# Northern elephant seal plasma 120 minutes after insulin infusion in late fasting

Late-fasting northern elephant seals received an insulin infusion, and plasma sampled two hours later was compared with the pre-infusion sample. Insulin promotes glucose use and suppresses ketone production and protein breakdown. The study asks how well these actions persist late in a long natural fast.

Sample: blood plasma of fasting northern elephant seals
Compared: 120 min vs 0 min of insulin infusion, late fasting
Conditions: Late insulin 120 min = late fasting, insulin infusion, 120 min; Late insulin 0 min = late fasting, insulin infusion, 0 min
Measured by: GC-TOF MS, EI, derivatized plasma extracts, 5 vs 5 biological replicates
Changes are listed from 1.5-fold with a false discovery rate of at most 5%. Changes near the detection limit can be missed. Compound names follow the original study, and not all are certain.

Of 141 compounds tested, 12 were higher and 11 lower in “Late insulin 120 min” than in “Late insulin 0 min”.

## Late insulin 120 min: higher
Pyruvic acid: 4.6×; 2-Hydroxyglutaric acid: 2.7×; 2-Oxoglutaric acid: 2.4×; Xylitol: 2.4×; Malic acid: 1.8×; 2-Hydroxyvaleric acid: 1.7×; Diglycerol: 1.7×; Hexuronic acid: 1.6×; Succinic acid: 1.6×; Glutaric acid: 1.6×; Fumaric acid: 1.5×; Glycolic acid: 1.5×.

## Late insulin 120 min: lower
3-Hydroxybutyric acid: 10×; Isoleucine: 2.9×; Acetoacetic acid: 2.5×; N-Methylalanine: 2×; Methionine: 1.8×; Mannose: 1.8×; Isoheptadecanoic acid: 1.8×; Ornithine: 1.8×; Threonine: 1.8×; Lysine: 1.7×; Leucine: 1.6×.

Pyruvic acid and the TCA-cycle intermediates 2-oxoglutaric, malic, succinic and fumaric acids are higher. The ketone bodies 3-hydroxybutyric and acetoacetic acid are lower, as are several essential amino acids, including isoleucine, leucine, threonine, lysine and methionine. This fits a shift from fat-derived fuels toward carbohydrate oxidation, together with reduced protein breakdown, under insulin.